Title: emb-4 – Intron-binding protein aquarius in Caenorhabditis elegans [Q9U1Q7]

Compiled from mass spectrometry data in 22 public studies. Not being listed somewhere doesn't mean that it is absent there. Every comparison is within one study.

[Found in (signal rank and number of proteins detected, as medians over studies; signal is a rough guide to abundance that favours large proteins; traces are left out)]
* adult worm — rank 210 of 2100 (1 study)
* embryo — rank 440 of 1900 (1 study)
* gonad — rank 510 of 2500 (1 study)
* young adult — rank 1000 of 5200 (2 studies, 830 to 1300)
* whole animal — rank 1100 of 5000 (3 studies, 790 to 1500)
* larva — rank 940 of 3300 (1 study)
* dauer larva — rank 1200 of 3100 (1 study)
* whole organism — rank 1500 of 4100 (6 studies, 1100 to 1900)
* whole body — rank 1900 of 5100 (4 studies, 1500 to 2200)

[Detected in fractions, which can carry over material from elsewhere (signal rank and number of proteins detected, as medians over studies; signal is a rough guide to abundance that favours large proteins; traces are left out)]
* whole animal, insoluble fraction — rank 730 of 3900 (1 study)
* whole animal, polysomes — rank 660 of 2900 (1 study)

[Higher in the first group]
* adult day 10 vs adult day 1 [single whole adult Caenorhabditis elegans worms]: 2.5-fold (n=10)
* adult day 5 vs adult day 1 [single whole adult Caenorhabditis elegans worms]: 1.5-fold (n=11)
* adult day 10 vs adult day 5 [single whole adult Caenorhabditis elegans worms]: 1.6-fold (n=10)
* added Sip1 vs no added chaperone [insoluble fraction of lysate from non-synchronized hsp-17 deletion Caenorhabditis elegans heated at 37 °C]: 1.8-fold (n=4)

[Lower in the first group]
* added Hsp17 vs no added chaperone [soluble fraction of lysate from non-synchronized hsp-17 deletion Caenorhabditis elegans heated at 37 °C]: 2.1-fold (n=4)
* added Sip1 vs no added chaperone [soluble fraction of lysate from non-synchronized hsp-17 deletion Caenorhabditis elegans heated at 37 °C]: 3.9-fold (n=4)

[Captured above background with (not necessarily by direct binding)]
* anti-Lys48-linked polyubiquitin IP vs anti-FLAG control IP [immunoprecipitates from wild-type Caenorhabditis elegans at day 5 of adulthood]: quantified only in K48 polyUb IP (n=3)
* GFP-CMTR-1 pull-down vs control beads [anti-GFP nanobody pull-downs from embryo extracts of C. elegans expressing GFP-3xFLAG-CMTR-1]: 30-fold (n=4)
* Sip1 pull-down vs pre-immune serum control, at 20 °C [antiserum co-immunoprecipitations from lysate of mixed-stage Caenorhabditis elegans worms]: 3.2-fold (n=3)
* Hsp16.2 pull-down vs pre-immune serum control, at 20 °C [antiserum co-immunoprecipitations from lysate of mixed-stage Caenorhabditis elegans worms]: 3.2-fold (n=3)
* UV-crosslinked vs non-crosslinked oligo(dT) capture, wild type [oligo(dT) pull-downs from young adult wild-type Caenorhabditis elegans worms]: 15-fold (n=2)
* UV-crosslinked vs non-crosslinked oligo(dT) capture, vhl-1(ok161) mutant [oligo(dT) pull-downs from young adult vhl-1(ok161) mutant Caenorhabditis elegans worms]: 8-fold (n=2)

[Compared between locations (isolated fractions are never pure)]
* gonad vs intestine, single-worm tissue [Caenorhabditis elegans]: 19-fold higher (n=6)
* gonad vs intestine, tissue pooled from five worms [Caenorhabditis elegans]: 6.1-fold higher (n=4)
* gonad vs intestine [Caenorhabditis elegans]: 18-fold higher (n=3)